Cricetulus griseus I79_021241 (Nucleoporin 50 kDa)

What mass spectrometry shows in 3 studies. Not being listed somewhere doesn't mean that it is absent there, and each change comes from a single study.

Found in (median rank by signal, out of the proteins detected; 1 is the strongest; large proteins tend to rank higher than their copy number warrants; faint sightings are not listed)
- CHO-K1GS cells: #1200 of 4700 (1 study)
- V79 cells: #1200 of 2200 (1 study)
- CHO-K1 cells: #2500 of 5000 (2 studies, 1600 to 3500)